Proteome of an Acetobacterium wieringae-dominated anaerobic enrichment culture grown on hydrogen and bicarbonate without isoprene (1 to 353 of 1412)

This anaerobic enrichment culture can use isoprene as an electron acceptor, reducing it to methylbutene. It is dominated by the homoacetogenic bacterium Acetobacterium wieringae, with a smaller Comamonas population. This sample is the control condition, grown on hydrogen and bicarbonate with no isoprene. Homoacetogens use hydrogen as an electron donor to fix carbon dioxide into acetate through the Wood–Ljungdahl pathway.

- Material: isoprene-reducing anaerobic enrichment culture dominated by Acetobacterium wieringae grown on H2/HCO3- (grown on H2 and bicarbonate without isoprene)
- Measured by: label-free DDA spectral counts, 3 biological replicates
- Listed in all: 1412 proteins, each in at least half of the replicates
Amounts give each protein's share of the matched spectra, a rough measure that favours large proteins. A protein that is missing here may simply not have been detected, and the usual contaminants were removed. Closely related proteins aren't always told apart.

- groL Chaperonin GroEL [A0A1F2PEH1]	0.95%
- LNN31_04065 [FeFe] hydrogenase, group A [A0ABY6HGH6]	0.77%
- LNN31_14570 Acetyl-CoA decarbonylase/synthase complex subunit gamma [A0ABY6HCC1]	0.76%
- LNN31_14565 Dihydropteroate synthase [A0ABY6HBW7]	0.68%
- tufA_2 Elongation factor Tu [A0A1F2PCN9]	0.67%
- nifJ Pyruvate:ferredoxin oxidoreductase [A0A1F2PLS7]	0.64%
- LNN31_04145 BIG2 domain-containing protein [A0ABY6HH61]	0.63%
- rpoB DNA-directed RNA polymerase subunit beta [A0A1F2PEM3]	0.62%
- rpoC DNA-directed RNA polymerase subunit beta' [A0ABY6HCT1]	0.62%
- fusA_2 Elongation factor G [A0A1F2PEN7]	0.6%
- fhs Formate--tetrahydrofolate ligase [A0ABY6HFL4]	0.6%
- hndC_1 NADH-quinone oxidoreductase subunit NuoF [A0A1F2PMM4]	0.59%
- atpD_2 ATP synthase subunit beta [A0A1F2PFQ4]	0.58%
- LNN31_02775 Peptidyl-prolyl cis-trans isomerase [A0ABY6HFU8]	0.55%
- ydhV_3 Aldehyde ferredoxin oxidoreductase family protein [A0A1F2PH26]	0.53%
- dnaK Chaperone protein DnaK [A0ABY6HHA2]	0.52%
- cdhC CO-methylating acetyl-CoA synthase [A0A5D0WUM4]	0.49%
- atpA_2 ATP synthase subunit alpha [A0A1F2PFK5]	0.47%
- FXB42_16260 Pyruvate, phosphate dikinase [A0A5D0WGY7]	0.44%
- fusA_1 Elongation factor G [A0A1F2PGU8]	0.43%
- FXB42_08135 Pyruvate carboxylase [A0A5D0WNG0]	0.41%
- rsxC Ion-translocating oxidoreductase complex subunit C [A0ABY6HF25]	0.39%
- cooS Carbon monoxide dehydrogenase [A0ABY6HEK5]	0.39%
- folD Bifunctional protein FolD [A0A1F2PEK7]	0.38%
- LNN31_07320 Methyl-accepting chemotaxis protein [A0ABY6HIK7]	0.37%
- secA Protein translocase subunit SecA [A0A1F2PM99]	0.36%
- LNN31_14575 Acetyl-CoA decarbonylase/synthase complex subunit delta [A0ABY6HEH1]	0.36%
- pnp Polyribonucleotide nucleotidyltransferase [A0ABY6HJM7]	0.35%
- LNN31_15240 Methyl-accepting chemotaxis protein [A0ABY6HDY5]	0.35%
- braC_1 ABC transporter substrate-binding protein [A0A1F2PI97]	0.35%
- atpG ATP synthase gamma chain [A0A1F2PFK0]	0.35%
- FXB42_03820 Glutamine synthetase type III [A0A5D0WUB8]	0.34%
- LNN31_11925 ABC transporter substrate-binding protein [A0ABY6HAF7]	0.34%
- ackA Acetate kinase [A0ABY6HA57]	0.34%
- tap_16 Methyl-accepting chemotaxis protein [A0A1F2PI60]	0.32%
- rny Ribonuclease Y [A0A1F2PHB9]	0.32%
- ispH 4-hydroxy-3-methylbut-2-enyl diphosphate reductase [A0ABY6HDS1]	0.32%
- htpG Chaperone protein HtpG [A0A1F2PP15]	0.31%
- groL Chaperonin GroEL [A0ABV9GVE8] from Comamonas nitrativorans	0.31%
- pduC Propanediol dehydratase large subunit [A0A1F2PG46]	0.3%
- LNN31_09595 FAD-dependent oxidoreductase [A0ABY6HAR3]	0.3%
- aspS Aspartate--tRNA ligase [A0ABY6HAA5]	0.3%
- rplB Large ribosomal subunit protein uL2 [A0A1F2PKA0]	0.29%
- glpK_1 Glycerol kinase [A0A1F2PKB5]	0.29%
- A0A1F2PGB1 Threonine--tRNA ligase	0.28%
- atpF_2 ATP synthase subunit b [A0A1F2PGY2]	0.28%
- LNN31_04305 Leucine-rich repeat protein [A0ABY6HGL9]	0.27%
- rpsB Small ribosomal subunit protein uS2 [A0A1F2PE05]	0.27%
- ACWI_08920 Glutamate synthase domain-containing protein [A0A1F2PJU7]	0.27%
- rplA Large ribosomal subunit protein uL1 [A0A1F2PE92]	0.27%
- LNN31_03675 DUF5317 domain-containing protein [A0ABY6HGK2]	0.27%
- carB Carbamoyl phosphate synthase large chain [A0ABY6HHP3]	0.26%
- gltB_1 Ferredoxin-dependent glutamate synthase 1 [A0A1F2PL71]	0.26%
- lon1_2 Lon protease [A0A1F2PIH4]	0.26%
- alaS Alanine--tRNA ligase [A0A1F2PHE4]	0.25%
- rpsC Small ribosomal subunit protein uS3 [A0A1F2PKD2]	0.25%
- ACWI_35610 Iron hydrogenase 1 [A0A1F2PCQ5]	0.25%
- tsf Elongation factor Ts [A0A1F2PDM2]	0.25%
- LNN31_18500 Methyl-accepting chemotaxis protein [A0ABY6HFS0]	0.25%
- fchA Cyclodeaminase/cyclohydrolase family protein [A0A1F2PCK9]	0.25%
- LNN31_01035 Type II secretion system GspH family protein [A0ABY6HF69]	0.25%
- atpD ATP synthase subunit beta [A0ABV9GVX8] from Comamonas nitrativorans	0.25%
- ftsZ Cell division protein FtsZ [A0A1F2PHG6]	0.25%
- LNN31_05265 Chemotaxis protein CheA [A0ABY6HJT7]	0.25%
- yitJ Methylenetetrahydrofolate reductase [A0A1F2PCV5]	0.24%
- guaB Inosine-5'-monophosphate dehydrogenase [A0A5D0WJG9]	0.24%
- FXB42_14960 Amino acid ABC transporter substrate-binding protein [A0A5D0WJU2]	0.24%
- atpE_2 ATP synthase subunit c [A0A1F2PFR6]	0.24%
- LNN31_17375 Uncharacterized protein [A0ABY6HDJ1]	0.23%
- rplE Large ribosomal subunit protein uL5 [A0A1F2PKA6]	0.23%
- atpA ATP synthase subunit alpha [A0ABV9GY17] from Comamonas nitrativorans	0.23%
- lon1_1 Lon protease [A0A1F2PH50]	0.22%
- infB Translation initiation factor IF-2 [A0A5D0WSC9]	0.22%
- rnfC_2 Ion-translocating oxidoreductase complex subunit C [A0A1F2PI88]	0.22%
- LNN31_07315 Methyl-accepting chemotaxis protein [A0ABY6HKW0]	0.22%
- FXB42_03575 Glycosyltransferase family 2 protein [A0A5D0WUT0]	0.22%
- gyrA DNA gyrase subunit A [A0ABY6HED1]	0.22%
- glnH Glutamine-binding periplasmic protein [A0A1F2PFG8]	0.22%
- rpsA 30S ribosomal protein S1 [A0ABV9GXF3] from Comamonas nitrativorans	0.22%
- LNN31_14555 AAA family ATPase [A0ABY6HBX7]	0.22%
- pbpF Penicillin-binding protein 1A [A0A1F2PIV6]	0.22%
- dnaJ_3 Chaperone protein DnaJ [A0A1F2PGL7]	0.21%
- ileS Isoleucine--tRNA ligase [A0ABY6HFH8]	0.21%
- hcp_1 Hydroxylamine reductase [A0A1F2PKQ6]	0.21%
- tig Trigger factor [A0A5D0WVK8]	0.21%
- rpsE Small ribosomal subunit protein uS5 [A0A1F2PKD7]	0.21%
- valS Valine--tRNA ligase [A0ABY6HJ59]	0.21%
- acnB Aconitate hydratase B [A0ABV9GT64] from Comamonas nitrativorans	0.21%
- FXB42_01770 DAK2 domain-containing protein [A0A5D0WW50]	0.21%
- FXB42_03305 Acetyl-CoA decarbonylase/synthase complex subunit gamma [A0A5D0WUF0]	0.2%
- FXB42_05570 Citrate synthase [A0A5D0WTP2]	0.2%
- ACWI_29210 CO-methylating acetyl-CoA synthase [A0A1F2PET3]	0.2%
- LNN31_11655 M18 family aminopeptidase [A0ABY6HCY5]	0.2%
- aceA Isocitrate lyase [A0ABV9H1H5] from Comamonas nitrativorans	0.2%
- sigA RNA polymerase sigma factor SigA [A0A1F2PL56]	0.2%
- hflK Modulator of FtsH protease HflK [A0A1F2PEB1]	0.2%
- recA Protein RecA [A0A1F2PDI5]	0.2%
- ACWI_12070 Putative amino-acid ABC transporter-binding protein [A0A1F2PIY3]	0.2%
- FXB42_13520 ABC transporter substrate-binding protein [A0A5D0WK49]	0.2%
- rffG_2 dTDP-glucose 4,6-dehydratase [A0A1F2PFI5]	0.19%
- LNN31_16020 tryptophan synthase [A0ABY6HCU6]	0.19%
- rnjA Ribonuclease J [A0A1F2PJ26]	0.19%
- lysS Lysine--tRNA ligase [A0A1F2PDK1]	0.19%
- clpY ATP-dependent protease ATPase subunit ClpY [A0A1F2PDL3]	0.19%
- LNN31_11270 Chemotaxis protein CheW [A0ABY6HAL1]	0.19%
- ftsH ATP-dependent zinc metalloprotease FtsH [A0ABY6HMB8]	0.19%
- rplF Large ribosomal subunit protein uL6 [A0A1F2PM65]	0.19%
- rpsG Small ribosomal subunit protein uS7 [A0A1F2PDK2]	0.19%
- FXB42_01835 Molybdopterin-dependent oxidoreductase [A0A5D0WW32]	0.19%
- rplL Large ribosomal subunit protein bL12 [A0ABY6HEI8]	0.19%
- hppA Putative K(+)-stimulated pyrophosphate-energized sodium pump [A0ABY6HH52]	0.19%
- tig Trigger factor [A0ABV9GYM8] from Comamonas nitrativorans	0.19%
- hndB (2Fe-2S) ferredoxin domain-containing protein [A0A1F2PLV9]	0.19%
- LNN31_03640 D-3-phosphoglycerate dehydrogenase [A0ABY6HJ54]	0.19%
- gap Glyceraldehyde-3-phosphate dehydrogenase [A0A1F2PK04]	0.19%
- serS Serine--tRNA ligase [A0A1F2PEJ6]	0.19%
- rpsD Small ribosomal subunit protein uS4 [A0A1F2PLW5]	0.18%
- aroF 3-deoxy-7-phosphoheptulonate synthase [A0A1F2PIE3]	0.18%
- rpsH Small ribosomal subunit protein uS8 [A0A1F2PKB0]	0.18%
- rpmA Large ribosomal subunit protein bL27 [A0A1F2PI18]	0.18%
- rplK Large ribosomal subunit protein uL11 [A0A1F2PEE3]	0.18%
- typA Large ribosomal subunit assembly factor BipA [A0A1F2PKF4]	0.18%
- tuf Elongation factor Tu [A0ABV9GYC5] from Comamonas nitrativorans	0.18%
- sucC Succinate--CoA ligase [A0ABV9GTV5] from Comamonas nitrativorans	0.18%
- ACWI_06130 DUF1015 family protein [A0A1F2PLM5]	0.18%
- pheT Phenylalanine--tRNA ligase beta subunit [A0A5D0WNP4]	0.18%
- leuS Leucine--tRNA ligase [A0A1F2PEZ4]	0.18%
- pknB non-specific serine/threonine protein kinase [A0A5D0WVN4]	0.18%
- glyQS Glycine--tRNA ligase [A0ABY6HHD4]	0.18%
- LNN31_15160 Potassium transporter TrkA [A0ABY6HEZ7]	0.18%
- rplD Large ribosomal subunit protein uL4 [A0A5D0WNM9]	0.18%
- ACFO3A_14455 TRAP transporter substrate-binding protein [A0ABV9H1A9] from Comamonas nitrativorans	0.18%
- nrdJ Vitamin B12-dependent ribonucleotide reductase [A0A1F2PHT8]	0.17%
- LNN31_09650 Methyl-accepting chemotaxis protein [A0ABY6HC56]	0.17%
- FXB42_14035 Ldh family oxidoreductase [A0A5D0WJB7]	0.17%
- prfA Peptide chain release factor 1 [A0A5D0WP10]	0.17%
- ACWI_25320 BMP family ABC transporter substrate-binding protein [A0A1F2PES9]	0.17%
- FXB42_02060 ABC-F family ATP-binding cassette domain-containing protein [A0A5D0WW62]	0.17%
- clpX ATP-dependent Clp protease ATP-binding subunit ClpX [A0ABY6HAA8]	0.17%
- gyrB DNA gyrase subunit B [A0A1F2PIN9]	0.17%
- rpoA DNA-directed RNA polymerase subunit alpha [A0A1F2PLK1]	0.17%
- LNN31_04340 Clostridial hydrophobic W [A0ABY6HGJ6]	0.17%
- ilvB_2 Acetolactate synthase [A0A1F2PI33]	0.17%
- pyrG CTP synthase [A0A1F2PN26]	0.17%
- nusA Transcription termination/antitermination protein NusA [A0A1F2PE08]	0.17%
- infC Translation initiation factor IF-3 [A0A5D0WIA2]	0.17%
- pyk Pyruvate kinase [A0A5D0WHD3]	0.17%
- FXB42_02105 Methyl-accepting chemotaxis protein [A0A5D0WXC3]	0.17%
- rsxB_2 Ion-translocating oxidoreductase complex subunit B [A0A1F2PH71]	0.17%
- LNN31_10145 Amino acid adenylation domain-containing protein [A0ABY6H9J7]	0.17%
- rplC Large ribosomal subunit protein uL3 [A0A1F2PKG9]	0.16%
- rplY Large ribosomal subunit protein bL25 [A0A5D0WQZ6]	0.16%
- pcrA ATP-dependent DNA helicase [A0A1F2PFJ7]	0.16%
- pduL_1 Phosphate propanoyltransferase [A0A1F2PIV9]	0.16%
- FXB42_13585 Sodium:alanine symporter family protein [A0A5D0WIH5]	0.16%
- iorA Indolepyruvate oxidoreductase subunit IorA [A0ABY6HJ62]	0.16%
- pspA_2 Phage shock protein A [A0A1F2PGN6]	0.16%
- LNN31_04310 Ig-like domain-containing protein [A0ABY6HH88]	0.16%
- LNN31_16860 Prephenate dehydrogenase [A0ABY6HG74]	0.16%
- metQ_1 Lipoprotein [A0A1F2PFI8]	0.16%
- khpB RNA-binding protein KhpB [A0A1F2PIQ6]	0.16%
- rpoC DNA-directed RNA polymerase subunit beta' [A0ABV9GYM6] from Comamonas nitrativorans	0.16%
- rpsS Small ribosomal subunit protein uS19 [A0A1F2PM57]	0.16%
- acs Acetyl-coenzyme A synthetase [A0ABV9GUL3] from Comamonas nitrativorans	0.15%
- xre_1 HTH-type transcriptional regulator Xre [A0A1F2PNE2]	0.15%
- LNN31_10290 KAP NTPase domain-containing protein [A0ABY6HCH4]	0.15%
- mutS2 Endonuclease MutS2 [A0A1F2PLY4]	0.15%
- dnaK Chaperone protein DnaK [A0ABV9GSJ9] from Comamonas nitrativorans	0.15%
- gatA Glutamyl-tRNA(Gln) amidotransferase subunit A [A0ABY6HF40]	0.15%
- der GTPase Der [A0A5D0WSA0]	0.15%
- fusA Elongation factor G [A0ABV9GYI1] from Comamonas nitrativorans	0.15%
- pduD Propanediol dehydratase medium subunit [A0A1F2PFP7]	0.15%
- gatB Aspartyl/glutamyl-tRNA(Asn/Gln) amidotransferase subunit B [A0ABY6HGY5]	0.15%
- rpsM Small ribosomal subunit protein uS13 [A0A1F2PM69]	0.14%
- LNN31_01790 RNA-binding transcriptional accessory protein [A0ABY6HF82]	0.14%
- LNN31_04345 Uncharacterized protein [A0ABY6HGI8]	0.14%
- cshA RNA helicase [A0A1F2PNA6]	0.14%
- hndA_2 NAD(P)H-dependent oxidoreductase subunit E [A0A1F2PKN6]	0.14%
- atpH_2 ATP synthase subunit delta [A0A1F2PHD7]	0.14%
- lepA Elongation factor 4 [A0A1F2PE26]	0.14%
- fprA FprA family A-type flavoprotein [A0A1F2PGH9]	0.14%
- LNN31_18085 Extracellular solute-binding protein [A0ABY6HDQ6]	0.14%
- FXB42_04505 Aspartokinase [A0A5D0WUA8]	0.14%
- LNN31_01030 Prepilin-type N-terminal cleavage/methylation domain-containing protein [A0ABY6HFA2]	0.14%
- rpsF Small ribosomal subunit protein bS6 [A0A1F2PIQ9]	0.14%
- nifS Cysteine desulfurase IscS [A0ABY6HC46]	0.13%
- acoA_2 Acetoin:2,6-dichlorophenolindophenol oxidoreductase subunit alpha [A0A1F2PKN0]	0.13%
- LNN31_00310 Aryl-sulfate sulfotransferase [A0ABY6HEF9]	0.13%
- LNN31_01495 Uncharacterized protein [A0ABY6HHU4]	0.13%
- rpoB DNA-directed RNA polymerase subunit beta [A0ABV9GVZ3] from Comamonas nitrativorans	0.13%
- LNN31_04870 ABC transporter substrate-binding protein [A0ABY6HJM0]	0.13%
- LNN31_04610 GH3 auxin-responsive promoter family protein [A0ABY6HGQ3]	0.13%
- glyA Serine hydroxymethyltransferase [A0A1F2PC70]	0.13%
- FXB42_08155 GH3 auxin-responsive promoter family protein [A0A5D0WNZ9]	0.13%
- guaA GMP synthase [glutamine-hydrolyzing] [A0ABY6HGK7]	0.13%
- raiA Ribosome hibernation promoting factor [A0A1F2PKE6]	0.13%
- ACWI_34430 UPF0182 protein ACWI_34430 [A0A1F2PCK0]	0.13%
- rplQ Large ribosomal subunit protein bL17 [A0A1F2PMC4]	0.13%
- rplN Large ribosomal subunit protein uL14 [A0A1F2PKH7]	0.13%
- ptsP Phosphoenolpyruvate-protein phosphotransferase [A0A5D0WNF9]	0.13%
- tpiA Triosephosphate isomerase [A0A5D0WNP0]	0.13%
- cimA Citramalate synthase [A0ABY6HE27]	0.13%
- ACFO3A_04300 oxoglutarate dehydrogenase (succinyl-transferring) [A0ABV9GXI3] from Comamonas nitrativorans	0.13%
- LNN31_17300 ABC transporter substrate-binding protein [A0ABY6HDE5]	0.13%
- polA DNA polymerase I [A0A5D0WW68]	0.13%
- dhaK_1 phosphoenolpyruvate--glycerone phosphotransferase [A0A1F2PKU9]	0.13%
- rpsU Small ribosomal subunit protein bS21 [A0A1F2PGM7]	0.13%
- purA Adenylosuccinate synthetase [A0ABY6HGN3]	0.13%
- ppsA Phosphoenolpyruvate synthase [A0ABV9GYF5] from Comamonas nitrativorans	0.13%
- ACFO3A_08345 Cytochrome D1 domain-containing protein [A0ABV9GVL9] from Comamonas nitrativorans	0.13%
- phnD Phosphate/phosphite/phosphonate ABC transporter substrate-binding protein [A0ABY6HI49]	0.12%
- FXB42_10075 RING-type E3 ubiquitin transferase [A0A5D0WK29]	0.12%
- pheS Phenylalanine--tRNA ligase alpha subunit [A0A1F2PGA1]	0.12%
- ACWI_22450 Phenylacetate-coenzyme A ligase [A0A1F2PG52]	0.12%
- proS Proline--tRNA ligase [A0A5D0WUS0]	0.12%
- ACWI_05040 Clostridial hydrophobic W [A0A1F2PKT8]	0.12%
- LNN31_17335 Anaerobic ribonucleoside triphosphate reductase [A0ABY6HDL8]	0.12%
- bfmBAB_2 2-oxoisovalerate dehydrogenase subunit beta [A0A1F2PKJ2]	0.12%
- FXB42_07625 Dihydrolipoamide acetyltransferase component of pyruvate dehydrogenase complex [A0A5D0WNL0]	0.12%
- ACWI_27790 LemA family protein [A0A1F2PG20]	0.12%
- ACWI_23150 Uncharacterized protein [A0A1F2PFH6]	0.12%
- cheY_2 Stage 0 sporulation protein A homolog [A0A1F2PGR4]	0.12%
- fliD Flagellar hook-associated protein 2 [A0ABY6HHF6]	0.12%
- LNN31_01020 Prepilin-type N-terminal cleavage/methylation domain-containing protein [A0ABY6HFI0]	0.12%
- serC Phosphoserine aminotransferase [A0A5D0WNC9]	0.12%
- topA DNA topoisomerase 1 [A0A1F2PFK6]	0.12%
- leuA 2-isopropylmalate synthase [A0A5D0WIH2]	0.12%
- asrC_1 Sulfite reductase subunit C [A0A1F2PKM4]	0.12%
- ychF Ribosome-binding ATPase YchF [A0A1F2PH37]	0.12%
- LNN31_16015 G5 domain-containing protein [A0ABY6HEG2]	0.12%
- FXB42_05395 Transporter substrate-binding domain-containing protein [A0A5D0WSJ1]	0.12%
- purH Bifunctional purine biosynthesis protein PurH [A0ABY6HI85]	0.12%
- LNN31_12380 Methyl-accepting chemotaxis protein [A0ABY6HB57]	0.11%
- FXB42_09105 Isocitrate/isopropylmalate dehydrogenase family protein [A0A5D0WPE9]	0.11%
- rpsC Small ribosomal subunit protein uS3 [A0ABV9GXV3] from Comamonas nitrativorans	0.11%
- nasF Porphobilinogen deaminase [A0A1F2PNL2]	0.11%
- sufB FeS cluster assembly protein SufB [A0A1F2PK96]	0.11%
- rplS Large ribosomal subunit protein bL19 [A0A1F2PP42]	0.11%
- LNN31_19080 Stage 0 sporulation family protein [A0ABY6HE75]	0.11%
- secD Protein translocase subunit SecD [A0A1F2PIX8]	0.11%
- cysS Cysteine--tRNA ligase [A0ABY6HFT8]	0.11%
- ffh Signal recognition particle protein [A0ABY6HA56]	0.11%
- LNN31_02270 GGGtGRT protein [A0ABY6HFH2]	0.11%
- hisS Histidine--tRNA ligase [A0A1F2PK89]	0.11%
- cheW_2 Chemotaxis protein CheW [A0A1F2PGC1]	0.11%
- thiC Phosphomethylpyrimidine synthase [A0ABY6HAX5]	0.11%
- FXB42_14045 Phosphoenolpyruvate carboxykinase [A0A5D0WIJ3]	0.11%
- LNN31_04955 Peptidoglycan DD-metalloendopeptidase family protein [A0ABY6HH96]	0.11%
- LNN31_16925 Stage 0 sporulation protein A homolog [A0ABY6HDM2]	0.11%
- dapL LL-diaminopimelate aminotransferase [A0A1F2PM16]	0.11%
- rplM Large ribosomal subunit protein uL13 [A0A1F2PM87]	0.1%
- clpB Chaperone protein ClpB [A0A1F2PJZ0]	0.1%
- cobT_2 Nicotinate-nucleotide--dimethylbenzimidazole phosphoribosyltransferase [A0A1F2PC32]	0.1%
- ACWI_13420 FAD-binding protein [A0A1F2PJL2]	0.1%
- ilvC Ketol-acid reductoisomerase (NADP(+)) [A0A1F2PJ06]	0.1%
- pduB Propanediol utilization microcompartment protein PduB [A0A5D0WV05]	0.1%
- LNN31_07350 Phosphoribosylformylglycinamidine synthase [A0ABY6HI51]	0.1%
- LNN31_05680 Glutamine--tRNA ligase [A0ABY6HH98]	0.1%
- pduE Diol dehydratase small subunit [A0A1F2PGS5]	0.1%
- asd Aspartate-semialdehyde dehydrogenase [A0ABY6H9Y6]	0.1%
- ziaA Cd(2+)-exporting ATPase [A0A1F2PJ66]	0.1%
- ACWI_19060 YicC family protein [A0A1F2PHA6]	0.1%
- fliY_2 ABC transporter substrate-binding protein [A0A1F2PE29]	0.1%
- misCA Membrane protein insertase MisCA [A0A1F2PKI6]	0.1%
- LNN31_13085 Substrate-binding domain-containing protein [A0ABY6HBJ7]	0.1%
- eno Enolase [A0A5D0WIV6]	0.1%
- ilvC Ketol-acid reductoisomerase (NADP(+)) [A0ABV9GY84] from Comamonas nitrativorans	0.1%
- adk Adenylate kinase [A0ABY6HG63]	0.099%
- minD_2 Septum site-determining protein MinD [A0A1F2PEC6]	0.099%
- FXB42_07805 Chemotaxis protein [A0A5D0WQ12]	0.098%
- rplU Large ribosomal subunit protein bL21 [A0A1F2PGC4]	0.097%
- LNN31_12040 DUF362 domain-containing protein [A0ABY6HD70]	0.097%
- FXB42_11935 Iron-sulfur cluster assembly scaffold protein [A0A5D0WL89]	0.097%
- LNN31_16530 Leucine-rich repeat protein [A0ABY6HCZ0]	0.097%
- hgdC Activator of (R)-2-hydroxyglutaryl-CoA dehydratase [A0A1F2PLU0]	0.097%
- aroB 3-dehydroquinate synthase [A0A1F2PG24]	0.097%
- LNN31_00650 SPFH domain-containing protein [A0ABY6HHR6]	0.097%
- ACWI_05590 Putative TrmH family tRNA/rRNA methyltransferase [A0A1F2PM48]	0.097%
- FXB42_15690 fructose-bisphosphate aldolase [A0A5D0WHN5]	0.097%
- rnfG Ion-translocating oxidoreductase complex subunit G [A0A5D0WX22]	0.097%
- LNN31_10460 Methyl-accepting chemotaxis protein [A0ABY6H9P8]	0.097%
- murD_1 Lipid II isoglutaminyl synthase (glutamine-hydrolyzing) subunit MurT [A0A1F2PL92]	0.096%
- murA UDP-N-acetylglucosamine 1-carboxyvinyltransferase [A0A5D0WIM9]	0.096%
- rplT Large ribosomal subunit protein bL20 [A0A5D0WJ32]	0.096%
- LNN31_16400 FAD-dependent oxidoreductase [A0ABY6HFQ0]	0.095%
- ccpN Helix-turn-helix transcriptional regulator [A0A1F2PIY5]	0.095%
- hydG [FeFe] hydrogenase H-cluster radical SAM maturase HydG [A0ABY6HGX2]	0.095%
- LNN31_10635 Aldehyde ferredoxin oxidoreductase family protein [A0ABY6HCE3]	0.095%
- trpE Anthranilate synthase component 1 [A0ABY6HA38]	0.094%
- LNN31_04940 Peptidoglycan DD-metalloendopeptidase family protein [A0ABY6HHM0]	0.094%
- lysA Diaminopimelate decarboxylase [A0A1F2PM26]	0.094%
- hisA 1-(5-phosphoribosyl)-5-[(5-phosphoribosylamino)methylideneamino] imidazole-4-carboxamide isomerase [A0A5D0WX05]	0.094%
- pleD_5 Response regulator PleD [A0A1F2PFS1]	0.094%
- LNN31_10935 Methyl-accepting chemotaxis protein [A0ABY6HCL9]	0.094%
- pap Polyphosphate:AMP phosphotransferase [A0ABY6HHL8]	0.093%
- ACWI_30980 Sugar transporter [A0A1F2PDG6]	0.093%
- rplX Large ribosomal subunit protein uL24 [A0A1F2PKF2]	0.092%
- FXB42_00350 serine-type D-Ala-D-Ala carboxypeptidase [A0A5D0WUX5]	0.092%
- glnQ_4 Amino acid ABC transporter ATP-binding protein [A0A1F2PG94]	0.092%
- ACWI_25670 Heme-binding protein [A0A1F2PFQ7]	0.091%
- LNN31_04770 Uncharacterized protein [A0ABY6HJS8]	0.091%
- LNN31_12870 B12-binding domain-containing radical SAM protein [A0ABY6HDV9]	0.091%
- LNN31_17760 ABC transporter permease subunit [A0ABY6HFD5]	0.09%
- ACWI_23090 Uncharacterized protein [A0A1F2PGK6]	0.09%
- rpsK Small ribosomal subunit protein uS11 [A0A1F2PKE5]	0.089%
- rpmD Large ribosomal subunit protein uL30 [A0A1F2PLV4]	0.089%
- rplR Large ribosomal subunit protein uL18 [A0A1F2PM62]	0.089%
- efp Elongation factor P [A0A5D0WIN5]	0.089%
- metN2 ATP-binding cassette domain-containing protein [A0A1F2PG84]	0.089%
- rplW Large ribosomal subunit protein uL23 [A0A5D0WNH1]	0.088%
- fabK Probable nitronate monooxygenase [A0ABY6H969]	0.088%
- rpsE Small ribosomal subunit protein uS5 [A0ABV9GY47] from Comamonas nitrativorans	0.088%
- sucD Aldehyde dehydrogenase EutE [A0A1F2PGT7]	0.088%
- dnaA Chromosomal replication initiator protein DnaA [A0A5D0WSS9]	0.088%
- frr Ribosome-recycling factor [A0A1F2PEK9]	0.088%
- rplI Large ribosomal subunit protein bL9 [A0A1F2PIR0]	0.087%
- thrC Threonine synthase [A0A1F2PGS7]	0.087%
- infB Translation initiation factor IF-2 [A0ABV9GY02] from Comamonas nitrativorans	0.087%
- LNN31_06975 3-isopropylmalate dehydratase large subunit [A0ABY6HI28]	0.086%
- ACFO3A_08570 Flagellin [A0ABV9GVQ9] from Comamonas nitrativorans	0.085%
- purB Adenylosuccinate lyase [A0A1F2PH19]	0.084%
- rpsT Small ribosomal subunit protein bS20 [A0A1F2PEG5]	0.084%
- LNN31_12895 Toxic anion resistance protein [A0ABY6HCK4]	0.084%
- metG Methionine--tRNA ligase [A0A5D0WSS3]	0.084%
- ACWI_23300 N-acetylmuramoyl-l-alanine amidase I [A0A1F2PGE2]	0.084%
- ACFO3A_03365 Phasin family protein [A0ABV9GX72] from Comamonas nitrativorans	0.084%
- LNN31_15600 DUF3862 domain-containing protein [A0ABY6HCM2]	0.084%
- tyrS Tyrosine--tRNA ligase [A0A1F2PKD1]	0.084%
- LNN31_04740 Corrinoid adenosyltransferase [A0ABY6HGS6]	0.083%
- ilvB Acetolactate synthase [A0ABY6HDN5]	0.082%
- FXB42_01100 Uncharacterized protein [A0A5D0WVC3]	0.082%
- groS Co-chaperonin GroES [A0A1F2PE24]	0.081%
- LNN31_17780 SpoIIE family protein phosphatase [A0ABY6HGC3]	0.081%
- rpmC Large ribosomal subunit protein uL29 [A0A1F2PLI4]	0.081%
- relA_2 GTP diphosphokinase [A0A1F2PH84]	0.081%
- greA Transcription elongation factor GreA [A0A1F2PDG2]	0.081%
- LNN31_05245 Chaperone protein DnaK [A0ABY6HH37]	0.081%
- FXB42_06295 Glutamate synthase subunit beta [A0A5D0WR89]	0.08%
- FXB42_08095 ABC transporter ATP-binding protein [A0A5D0WN95]	0.08%
- plsX Phosphate acyltransferase [A0A1F2PNV5]	0.08%
- FXB42_08160 ABC transporter ATP-binding protein [A0A5D0WND3]	0.08%
- trpS Tryptophan--tRNA ligase [A0A1F2PG77]	0.08%
- FXB42_08140 Ig domain-containing protein [A0A5D0WQ49]	0.08%
- LNN31_16315 LXG domain-containing protein [A0ABY6HEM7]	0.08%
- glcB Malate synthase G [A0ABV9H1V9] from Comamonas nitrativorans	0.08%
- ftsE Cell division ATP-binding protein FtsE [A0A1F2PG93]	0.08%
- ascD CDP-6-deoxy-L-threo-D-glycero-4-hexulose-3-dehydrase reductase [A0A1F2PE78]	0.079%
- ACFO3A_00640 Citrate synthase [A0ABV9GT77] from Comamonas nitrativorans	0.079%
- alaA alanine transaminase [A0A1F2PNF0]	0.079%
- LNN31_01785 DegV family protein [A0ABY6HIC5]	0.079%
- hacA Homoaconitase large subunit [A0A1F2PNS6]	0.079%
- LNN31_11690 Peptidylprolyl isomerase [A0ABY6HD82]	0.078%
- LNN31_08590 Bacteriohemerythrin [A0ABY6HIY5]	0.078%

The Wood–Ljungdahl pathway features prominently near the top: acetyl-CoA decarbonylase/synthase subunits, CO-methylating acetyl-CoA synthase, carbon monoxide dehydrogenase, formate–tetrahydrofolate ligase and FolD, alongside an [FeFe] hydrogenase and acetate kinase. The culture is a mixed community, so some proteins come from the minor Comamonas-related member rather than from Acetobacterium.